**PE O-18:0_18:2**

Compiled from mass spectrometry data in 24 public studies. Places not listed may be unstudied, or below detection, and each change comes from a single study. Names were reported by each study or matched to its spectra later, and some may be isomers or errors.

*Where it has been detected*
- blood plasma (Homo sapiens): 3 studies
- liver (Mus musculus): 3 studies
- left ventricle (Homo sapiens): 2 studies
- MIA PaCa-2 cells (Homo sapiens): 2 studies
- bone marrow-derived macrophages (Mus musculus): 2 studies
- skeletal muscle (Danio rerio): 1 study
- whole body (Haemonchus contortus): 1 study
- tongue (Homo sapiens): 1 study
- MCF-7 cells (Homo sapiens): 1 study
- T-47D cells (Homo sapiens): 1 study
- A549 cells (Homo sapiens): 1 study
- PANC-1 cells (Homo sapiens): 1 study
- brain (Mesocricetus auratus): 1 study
- adrenal gland (Mus musculus): 1 study
- small intestine (Mus musculus): 1 study
- testis (Mus musculus): 1 study
- heart (Mus musculus): 1 study
- bone marrow myeloid cells (Mus musculus): 1 study
- liver tumor (Mus musculus): 1 study
- spleen (Myotis lucifugus): 1 study
- spleen (Myotis lucifugus with Pseudogymnoascus destructans): 1 study
- white adipose tissue (Myotis lucifugus): 1 study
- heart (Rattus norvegicus): 1 study

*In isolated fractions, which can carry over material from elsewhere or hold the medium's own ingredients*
- heart, mitochondria (Mus musculus): 1 study

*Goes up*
- acetylated LDL preload vs untreated — bone marrow-derived macrophages from male C57BL/6J mice — 5.2× (n=4)
- TLR2 ligand (48 h) vs untreated — bone marrow-derived macrophages from male C57BL/6J mice — 2.3× (n=4)
- TLR4 ligand (48 h) vs untreated — bone marrow-derived macrophages from male C57BL/6J mice — 2.6× (n=4)
- TLR7 ligand (48 h) vs untreated — bone marrow-derived macrophages from male C57BL/6J mice — 3.6× (n=4); this study has 5 more such comparisons
- TLR2 ligand (24 h) vs untreated — bone marrow-derived macrophages differentiated in culture from C57BL/6J mice — 1.6× (n=4)
- TLR4 ligand (24 h) vs untreated — bone marrow-derived macrophages differentiated in culture from C57BL/6J mice — 1.5× (n=4)
- TLR7 ligand (24 h) vs untreated — bone marrow-derived macrophages differentiated in culture from C57BL/6J mice — 2× (n=4)
- TLR9 ligand (24 h) vs untreated — bone marrow-derived macrophages differentiated in culture from C57BL/6J mice — 1.9× (n=4); this study has 4 more such comparisons
- TLR2 ligand (48 h) vs untreated, wild type — bone marrow-derived macrophages from C57BL/6J mice — 2.4× (n=4)
- TLR3 ligand (48 h) vs untreated, wild type — bone marrow-derived macrophages from C57BL/6J mice — 1.8× (n=3)
- TLR4 ligand (48 h) vs untreated, wild type — bone marrow-derived macrophages from C57BL/6J mice — 2.6× (n=4)
- TLR2 ligand (48 h) vs untreated, TRIF knockout — bone marrow-derived macrophages from C57BL/6J mice — 2.2× (n=4); this study has 2 more such comparisons
- TLR2 ligand (48 h) vs untreated — bone marrow-derived macrophages from C57BL/6J mice — 2.4× (n=4)
- TLR3 ligand (48 h) vs untreated — bone marrow-derived macrophages from C57BL/6J mice — 1.5× (n=4)
- TLR4 ligand (48 h) vs untreated — bone marrow-derived macrophages from C57BL/6J mice — 3× (n=4)
- TLR7 ligand (48 h) vs untreated — bone marrow-derived macrophages from C57BL/6J mice — 2.8× (n=4); this study has 2 more such comparisons
- interferon-beta vs untreated — bone marrow-derived macrophages from C57BL/6J mice, wild-type — 2.1× (n=4)
- interferon-gamma vs untreated — bone marrow-derived macrophages from C57BL/6J mice, wild-type — 1.8× (n=4)
- TLR3 ligand vs untreated — bone marrow-derived macrophages from C57BL/6J mice, wild-type — 1.9× (n=4)
- TLR4 ligand vs untreated — bone marrow-derived macrophages from C57BL/6J mice, wild-type — 3.2× (n=4); this study has 4 more such comparisons
- palbociclib (200 nM, 7 days) vs DMSO — human T-47D breast cancer cells — 2× (n=4)
- giredestrant plus palbociclib (7 days) vs DMSO — human T-47D breast cancer cells — 1.7× (n=4)
- Fads2 knockout vs wild type — testis of 8-10 week old male C57BL/6J mice — 3.7× (n=3)

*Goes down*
- chronic 10% CCl4 vs olive oil control — liver of adult male mice — 3.8× (n=6)
- acute 1% CCl4 vs olive oil control — liver of adult male mice — 1.5× (n=6)
- acute 5% CCl4 vs olive oil control — liver of adult male mice — 1.8× (n=6)